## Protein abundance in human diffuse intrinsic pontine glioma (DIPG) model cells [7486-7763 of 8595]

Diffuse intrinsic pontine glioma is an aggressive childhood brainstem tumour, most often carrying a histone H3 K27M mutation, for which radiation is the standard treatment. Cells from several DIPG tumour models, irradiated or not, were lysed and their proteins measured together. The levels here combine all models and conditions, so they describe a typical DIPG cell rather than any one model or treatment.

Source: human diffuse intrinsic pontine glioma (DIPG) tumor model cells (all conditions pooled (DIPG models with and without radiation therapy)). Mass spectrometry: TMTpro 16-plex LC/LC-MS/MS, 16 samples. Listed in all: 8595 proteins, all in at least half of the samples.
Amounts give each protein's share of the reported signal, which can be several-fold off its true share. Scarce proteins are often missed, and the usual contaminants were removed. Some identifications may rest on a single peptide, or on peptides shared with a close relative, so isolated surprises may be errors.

| gene | protein name | share (ppm) |
| --- | --- | --- |
| ERBB2 | Receptor tyrosine-protein kinase erbB-2 | 4.9 |
| NPHP4 | Nephrocystin-4 | 4.9 |
| DENND5B | DENN domain-containing protein 5B | 4.9 |
| MFSD6 | Major facilitator superfamily domain-containing protein 6 | 4.9 |
| GEMIN6 | Gem-associated protein 6 | 4.9 |
| RALYL | RNA-binding Raly-like protein | 4.9 |
| DDX51 | ATP-dependent RNA helicase DDX51 | 4.9 |
| RIN2 | Ras and Rab interactor 2 | 4.9 |
| HACD2 | Very-long-chain (3R)-3-hydroxyacyl-CoA dehydratase 2 | 4.8 |
| IRS1 | Insulin receptor substrate 1 | 4.8 |
| ACE | Angiotensin-converting enzyme | 4.8 |
| MEST | Mesoderm-specific transcript homolog protein | 4.8 |
| RAB3IP | Rab-3A-interacting protein | 4.8 |
| FAM98C | Protein FAM98C | 4.8 |
| CYP27A1 | Sterol 26-hydroxylase, mitochondrial | 4.8 |
| CPA4 | Carboxypeptidase A4 | 4.8 |
| MITD1 | MIT domain-containing protein 1 | 4.8 |
| SMURF1 | E3 ubiquitin-protein ligase SMURF1 | 4.8 |
| ZC3H10 | Zinc finger CCCH domain-containing protein 10 | 4.8 |
| MPHOSPH9 | M-phase phosphoprotein 9 | 4.8 |
| EPHA10 | Ephrin type-A receptor 10 | 4.8 |
| STX1A | Syntaxin-1A | 4.8 |
| SLC5A6 | Sodium-dependent multivitamin transporter | 4.8 |
| SPEF2 | Sperm flagellar protein 2 | 4.8 |
| CEMIP | Cell migration-inducing and hyaluronan-binding protein | 4.8 |
| DHRS4 | Dehydrogenase/reductase SDR family member 4 | 4.8 |
| BAG1 | BAG family molecular chaperone regulator 1 | 4.8 |
| COA6 | Cytochrome c oxidase assembly factor 6 homolog | 4.8 |
| FHAD1 | Forkhead-associated domain-containing protein 1 | 4.8 |
| CLIC2 | Chloride intracellular channel protein 2 | 4.8 |
| TMEM35B | Transmembrane protein 35B | 4.8 |
| ZNF273 | Zinc finger protein 273 | 4.8 |
| NTRK3 | NT-3 growth factor receptor | 4.8 |
| ATP8B1 | Phospholipid-transporting ATPase IC | 4.8 |
| KMT5B | Histone-lysine N-methyltransferase KMT5B | 4.8 |
| RUSC2 | AP-4 complex accessory subunit RUSC2 | 4.7 |
| PXK | PX domain-containing protein kinase-like protein | 4.7 |
| SLC47A1 | Multidrug and toxin extrusion protein 1 | 4.7 |
| CRTC2 | CREB-regulated transcription coactivator 2 | 4.7 |
| GYG2 | Glycogenin-2 | 4.7 |
| GPC4 | Glypican-4 | 4.7 |
| PLEKHH3 | Pleckstrin homology domain-containing family H member 3 | 4.7 |
| ENDOG | Endonuclease G, mitochondrial | 4.7 |
| HUS1 | Checkpoint protein HUS1 | 4.7 |
| METTL15 | 12S rRNA N(4)-cytidine methyltransferase METTL15 | 4.7 |
| FILIP1L | Filamin A-interacting protein 1-like | 4.7 |
| KCTD21 | BTB/POZ domain-containing protein KCTD21 | 4.7 |
| NCKAP5L | Nck-associated protein 5-like | 4.7 |
| RSAD1 | Radical S-adenosyl methionine domain-containing protein 1, mitochondrial | 4.7 |
| WWP1 | NEDD4-like E3 ubiquitin-protein ligase WWP1 | 4.7 |
| TEFM | Transcription elongation factor, mitochondrial | 4.7 |
| SRP19 | Signal recognition particle 19 kDa protein | 4.7 |
| XPR1 | Solute carrier family 53 member 1 | 4.7 |
| WWP2 | NEDD4-like E3 ubiquitin-protein ligase WWP2 | 4.7 |
| ALKBH8 | tRNA (carboxymethyluridine(34)-5-O)-methyltransferase ALKBH8 | 4.7 |
| STIL | SCL-interrupting locus protein | 4.7 |
| PHF12 | PHD finger protein 12 | 4.7 |
| SFRP2 | Secreted frizzled-related protein 2 | 4.7 |
| Q14473 | GLOBIN domain-containing protein | 4.7 |
| FBLN2 | Fibulin-2 | 4.6 |
| SDHD | Succinate dehydrogenase [ubiquinone] cytochrome b small subunit, mitochondrial | 4.6 |
| SLCO4A1 | Solute carrier organic anion transporter family member 4A1 | 4.6 |
| DNLZ | DNL-type zinc finger protein | 4.6 |
| CASP8 | Caspase-8 | 4.6 |
| EPG5 | Ectopic P granules protein 5 homolog | 4.6 |
| KAZN | Kazrin | 4.6 |
| SHROOM1 | Protein Shroom1 | 4.6 |
| HOXC9 | Homeobox protein Hox-C9 | 4.6 |
| GYPC | Glycophorin-C | 4.6 |
| SYDE1 | Rho GTPase-activating protein SYDE1 | 4.6 |
| GRN | Progranulin | 4.6 |
| ZNF469 | Zinc finger protein 469 | 4.6 |
| BLTP2 | Bridge-like lipid transfer protein family member 2 | 4.6 |
| GPBP1L1 | Vasculin-like protein 1 | 4.6 |
| KCT2 | Keratinocyte-associated transmembrane protein 2 | 4.6 |
| PPM1L | Protein phosphatase 1L | 4.6 |
| RND3 | Rho-related GTP-binding protein RhoE | 4.6 |
| HECW1 | E3 ubiquitin-protein ligase HECW1 | 4.6 |
| CCPG1 | Cell cycle progression protein 1 | 4.6 |
| RARA | Retinoic acid receptor alpha | 4.6 |
| UBXN2B | UBX domain-containing protein 2B | 4.6 |
| NUDT6 | Nucleoside diphosphate-linked moiety X motif 6 | 4.6 |
| TRPM4 | Transient receptor potential cation channel subfamily M member 4 | 4.6 |
| KIAA2012 | Uncharacterized protein KIAA2012 | 4.6 |
| RELB | Transcription factor RelB | 4.6 |
| NUDT16L1 | Tudor-interacting repair regulator protein | 4.6 |
| NGFR | Tumor necrosis factor receptor superfamily member 16 | 4.6 |
| NPTX2 | Neuronal pentraxin-2 | 4.6 |
| SLC9A1 | Sodium/hydrogen exchanger 1 | 4.6 |
| SLC35F1 | Solute carrier family 35 member F1 | 4.5 |
| RAB11FIP4 | Rab11 family-interacting protein 4 | 4.5 |
| PLPP2 | Phospholipid phosphatase 2 | 4.5 |
| LYN | Tyrosine-protein kinase Lyn | 4.5 |
| MET | Hepatocyte growth factor receptor | 4.5 |
| MYO7A | Unconventional myosin-VIIa | 4.5 |
| ZNF574 | Zinc finger protein 574 | 4.5 |
| ZNF580 | Zinc finger protein 580 | 4.5 |
| PLPP3 | Phospholipid phosphatase 3 | 4.5 |
| WDR41 | WD repeat-containing protein 41 | 4.5 |
| SYTL4 | Synaptotagmin-like protein 4 | 4.5 |
| FAM184B | Protein FAM184B | 4.5 |
| MTMR14 | Phosphatidylinositol-3,5-bisphosphate 3-phosphatase MTMR14 | 4.5 |
| WHR1 | Winged helix repair factor 1 | 4.5 |
| INO80B | INO80 complex subunit B | 4.5 |
| MCOLN1 | Mucolipin-1 | 4.5 |
| PUS10 | tRNA pseudouridine synthase Pus10 | 4.5 |
| BRF1 | Transcription factor IIIB 90 kDa subunit | 4.5 |
| RADX | RPA-related protein RADX | 4.5 |
| ZDHHC17 | Palmitoyltransferase ZDHHC17 | 4.5 |
| EBAG9 | Receptor-binding cancer antigen expressed on SiSo cells | 4.5 |
| BARD1 | BRCA1-associated RING domain protein 1 | 4.5 |
| GPAT4 | Glycerol-3-phosphate acyltransferase 4 | 4.5 |
| PHF1 | PHD finger protein 1 | 4.5 |
| RBPMS | RNA-binding protein with multiple splicing | 4.5 |
| FGD5 | FYVE, RhoGEF and PH domain-containing protein 5 | 4.5 |
| ENTPD5 | Nucleoside diphosphate phosphatase ENTPD5 | 4.5 |
| GZF1 | GDNF-inducible zinc finger protein 1 | 4.5 |
| NAGPA | N-acetylglucosamine-1-phosphodiester alpha-N-acetylglucosaminidase | 4.5 |
| MYBL2 | Myb-related protein B | 4.5 |
| CRCP | DNA-directed RNA polymerase III subunit RPC9 | 4.5 |
| HSF2 | Heat shock factor protein 2 | 4.5 |
| SOCS6 | Suppressor of cytokine signaling 6 | 4.5 |
| VRK3 | Serine/threonine-protein kinase VRK3 | 4.5 |
| SLIT2 | Slit homolog 2 protein | 4.5 |
| CACNB2 | Voltage-dependent L-type calcium channel subunit beta-2 | 4.5 |
| TESC | Calcineurin B homologous protein 3 | 4.5 |
| HOXA5 | Homeobox protein Hox-A5 | 4.5 |
| CAAP1 | Caspase activity and apoptosis inhibitor 1 | 4.5 |
| WBP4 | WW domain-binding protein 4 | 4.4 |
| CDH13 | Cadherin-13 | 4.4 |
| KCTD13 | BTB/POZ domain-containing adapter for CUL3-mediated RhoA degradation protein 1 | 4.4 |
| PID1 | PTB-containing, cubilin and LRP1-interacting protein | 4.4 |
| PRUNE2 | Protein prune homolog 2 | 4.4 |
| FERRY3 | Ferry endosomal RAB5 effector complex subunit 3 | 4.4 |
| BBS9 | Protein PTHB1 | 4.4 |
| ARHGEF28 | Rho guanine nucleotide exchange factor 28 | 4.4 |
| HOXA4 | Homeobox protein Hox-A4 | 4.4 |
| ESPL1 | Separin | 4.4 |
| BMP7 | Bone morphogenetic protein 7 | 4.4 |
| PLEKHM1 | Pleckstrin homology domain-containing family M member 1 | 4.4 |
| ATPAF2 | ATP synthase mitochondrial F1 complex assembly factor 2 | 4.4 |
| ZNF431 | Zinc finger protein 431 | 4.4 |
| NLGN4X | Neuroligin-4, X-linked | 4.4 |
| MCUB | Calcium uniporter regulatory subunit MCUb, mitochondrial | 4.4 |
| CCDC106 | Coiled-coil domain-containing protein 106 | 4.4 |
| ZNF407 | Zinc finger protein 407 | 4.4 |
| TTI2 | TELO2-interacting protein 2 | 4.4 |
| KLF13 | Krueppel-like factor 13 | 4.4 |
| HLA-E | HLA class I histocompatibility antigen, alpha chain E | 4.4 |
| YJU2B | Probable splicing factor YJU2B | 4.4 |
| MYADM | Myeloid-associated differentiation marker | 4.4 |
| LIPE | Hormone-sensitive lipase | 4.4 |
| MTG1 | Mitochondrial ribosome-associated GTPase 1 | 4.4 |
| SHROOM4 | Protein Shroom4 | 4.3 |
| CBARP | Voltage-dependent calcium channel beta subunit-associated regulatory protein | 4.3 |
| THUMPD2 | U6 snRNA (guanine-N(2))-methyltransferase THUMPD2 | 4.3 |
| LIN54 | Protein lin-54 homolog | 4.3 |
| TCF19 | Transcription factor 19 | 4.3 |
| OXSM | 3-oxoacyl-[acyl-carrier-protein] synthase, mitochondrial | 4.3 |
| WDR19 | WD repeat-containing protein 19 | 4.3 |
| SPON1 | Spondin-1 | 4.3 |
| MZT1 | Mitotic-spindle organizing protein 1 | 4.3 |
| NPRL3 | GATOR1 complex protein NPRL3 | 4.3 |
| EMILIN3 | EMILIN-3 | 4.3 |
| NFKBIA | NF-kappa-B inhibitor alpha | 4.3 |
| RTEL1 | Regulator of telomere elongation helicase 1 | 4.3 |
| ZFP106 | Zinc finger protein 106 homolog (Mouse), isoform CRA_a | 4.3 |
| SEMA7A | Semaphorin-7A | 4.3 |
| TSPYL4 | Testis-specific Y-encoded-like protein 4 | 4.3 |
| SZT2 | KICSTOR complex protein SZT2 | 4.3 |
| CXADR | Coxsackievirus and adenovirus receptor | 4.3 |
| IRX5 | Iroquois-class homeodomain protein IRX-5 | 4.3 |
| TRIM5 | Tripartite motif-containing protein 5 | 4.3 |
| ENKD1 | Enkurin domain-containing protein 1 | 4.3 |
| MYC | Myc proto-oncogene protein | 4.3 |
| ANKH | Mineralization regulator ANKH | 4.3 |
| NEK4 | Serine/threonine-protein kinase Nek4 | 4.3 |
| C1orf174 | UPF0688 protein C1orf174 | 4.3 |
| CLSPN | Claspin | 4.3 |
| USP20 | Ubiquitin carboxyl-terminal hydrolase 20 | 4.3 |
| SLC2A4RG | SLC2A4 regulator | 4.3 |
| MSL3 | MSL complex subunit 3 | 4.3 |
| NXT2 | NTF2-related export protein 2 | 4.2 |
| TFAP4 | Transcription factor AP-4 | 4.2 |
| FSD1L | FSD1-like protein | 4.2 |
| SAMD4A | Protein Smaug homolog 1 | 4.2 |
| PGGHG | Protein-glucosylgalactosylhydroxylysine glucosidase | 4.2 |
| TBC1D25 | TBC1 domain family member 25 | 4.2 |
| EVA1A | Protein eva-1 homolog A | 4.2 |
| EPC2 | Enhancer of polycomb homolog 2 | 4.2 |
| NR0B1 | Nuclear receptor subfamily 0 group B member 1 | 4.2 |
| PIPOX | Peroxisomal sarcosine oxidase | 4.2 |
| C4orf46 | Renal cancer differentiation gene 1 protein | 4.2 |
| LYSMD3 | LysM and putative peptidoglycan-binding domain-containing protein 3 | 4.2 |
| ITGB3BP | Centromere protein R | 4.2 |
| RPS6KA5 | Ribosomal protein S6 kinase alpha-5 | 4.2 |
| CHFR | E3 ubiquitin-protein ligase CHFR | 4.2 |
| YAF2 | YY1-associated factor 2 | 4.2 |
| C20orf112 | C20orf112/RUNX1 fusion protein | 4.2 |
| FOXP4 | Forkhead box protein P4 | 4.2 |
| B4DPM5 | cDNA FLJ52960, highly similar to Homo sapiens selenocysteine lyase (SCLY), mRNA | 4.2 |
| CADPS2 | Calcium-dependent secretion activator 2 | 4.2 |
| AUTS2 | Autism susceptibility gene 2 protein | 4.2 |
| RBM18 | Probable RNA-binding protein 18 | 4.2 |
| PUSL1 | tRNA pseudouridine synthase-like 1 | 4.2 |
| NDUFA12 | NADH dehydrogenase [ubiquinone] 1 alpha subcomplex subunit 12 | 4.2 |
| TMEM179B | Transmembrane protein 179B | 4.2 |
| KCND3 | A-type voltage-gated potassium channel KCND3 | 4.2 |
| MLXIP | MLX-interacting protein | 4.2 |
| NLGN1 | Neuroligin-1 | 4.2 |
| HSCB | Iron-sulfur cluster co-chaperone protein HscB | 4.2 |
| TSPAN13 | Tetraspanin-13 | 4.1 |
| CBFA2T2 | Protein CBFA2T2 | 4.1 |
| GRIN2A | Glutamate receptor ionotropic, NMDA 2A | 4.1 |
| SFXN2 | Sideroflexin-2 | 4.1 |
| PRIMPOL | DNA-directed primase/polymerase protein | 4.1 |
| CEP43 | Centrosomal protein 43 | 4.1 |
| MINDY2 | Ubiquitin carboxyl-terminal hydrolase MINDY-2 | 4.1 |
| KLHL20 | Kelch-like protein 20 | 4.1 |
| TNRC18 | Trinucleotide repeat-containing gene 18 protein | 4.1 |
| ADAM12 | Disintegrin and metalloproteinase domain-containing protein 12 | 4.1 |
| C2orf69 | Mitochondrial protein C2orf69 | 4.1 |
| ADCY8 | Adenylate cyclase type 8 | 4.1 |
| COL1A2 | Collagen alpha-2(I) chain | 4.1 |
| SLC25A16 | Solute carrier family 25 member 16 | 4.1 |
| SKIL | Ski-like protein | 4.1 |
| CNTN2 | Contactin-2 | 4.1 |
| CENPP | Centromere protein P | 4.1 |
| DUS1L | tRNA-dihydrouridine(16/17) synthase [NAD(P)(+)]-like | 4.1 |
| SUMF1 | Formylglycine-generating enzyme | 4.1 |
| ALG6 | Dolichyl pyrophosphate Man9GlcNAc2 alpha-1,3-glucosyltransferase | 4.1 |
| HMGA2 | High mobility group protein HMGI-C | 4.1 |
| CHADL | Chondroadherin-like protein | 4.1 |
| ARHGEF16 | Rho guanine nucleotide exchange factor 16 | 4.1 |
| FAM117B | Protein FAM117B | 4.1 |
| BCORL1 | BCL-6 corepressor-like protein 1 | 4.1 |
| QSOX1 | Sulfhydryl oxidase 1 | 4.1 |
| ZIK1 | Zinc finger protein interacting with ribonucleoprotein K | 4.1 |
| ZNF397 | Zinc finger protein 397 | 4.1 |
| DIPK1B | Divergent protein kinase domain 1B | 4 |
| ISL2 | Insulin gene enhancer protein ISL-2 | 4 |
| TARBP1 | tRNA (guanosine(18)-2'-O)-methyltransferase TARBP1 | 4 |
| KAT6B | Histone acetyltransferase KAT6B | 4 |
| PWWP3A | PWWP domain-containing DNA repair factor 3A | 4 |
| TPRKB | EKC/KEOPS complex subunit TPRKB | 4 |
| ESCO2 | N-acetyltransferase ESCO2 | 4 |
| BCL2L1 | Bcl-2-like protein 1 | 4 |
| ZBTB34 | Zinc finger and BTB domain-containing protein 34 | 4 |
| C19orf47 | Uncharacterized protein C19orf47 | 4 |
| FDX2 | Ferredoxin-2, mitochondrial | 4 |
| ZNF423 | Zinc finger protein 423 | 4 |
| TEP1 | Telomerase protein component 1 | 4 |
| RNF141 | RING finger protein 141 | 4 |
| SGCE | Epsilon-sarcoglycan | 4 |
| C1orf43 | Protein C1orf43 | 4 |
| FAM200C | Protein FAM200C | 4 |
| BTBD17 | BTB/POZ domain-containing protein 17 | 4 |
| FCHSD1 | F-BAR and double SH3 domains protein 1 | 4 |
| IFT22 | Intraflagellar transport protein 22 homolog | 4 |
| ZNF362 | Zinc finger protein 362 | 4 |
| RBBP8 | DNA endonuclease RBBP8 | 4 |
| ENC1 | Ectoderm-neural cortex protein 1 | 4 |
| PCDH1 | Protocadherin-1 | 4 |
| CEP95 | Centrosomal protein of 95 kDa | 4 |
| CHST3 | Carbohydrate sulfotransferase 3 | 4 |
| PSMG3 | Proteasome assembly chaperone 3 | 3.9 |
| TSPAN6 | Tetraspanin-6 | 3.9 |
| SMIM7 | Small integral membrane protein 7 | 3.9 |
| HINT3 | Adenosine 5'-monophosphoramidase HINT3 | 3.9 |
| GLT8D1 | Glycosyltransferase 8 domain-containing protein 1 | 3.9 |
| KDM4D | Lysine-specific demethylase 4D | 3.9 |
| MTBP | Mdm2-binding protein | 3.9 |
| SLC29A1 | Equilibrative nucleoside transporter 1 | 3.9 |
| TTC8 | Tetratricopeptide repeat protein 8 | 3.9 |
| FAM118A | Protein FAM118A | 3.9 |
| MAP7D2 | MAP7 domain-containing protein 2 | 3.9 |
| RHBDF1 | Inactive rhomboid protein 1 | 3.9 |
| PEX10 | Peroxisome biogenesis factor 10 | 3.9 |